# Plasmodium falciparum PF3D7_0909300 (Apoptosis-related protein)

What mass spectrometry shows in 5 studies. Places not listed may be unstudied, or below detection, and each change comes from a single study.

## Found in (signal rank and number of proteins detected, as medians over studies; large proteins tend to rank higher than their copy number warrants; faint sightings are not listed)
- stage V gametocytes	no. 590 of 2300 (1 study)
- asexual blood stage (Plasmodium falciparum with Homo sapiens)	no. 1100 of 5900 (1 study)
- cultured cells	no. 980 of 3800 (2 studies, 960 to 1000)
- cultured cells (Plasmodium falciparum with Homo sapiens)	no. 930 of 2500 (1 study)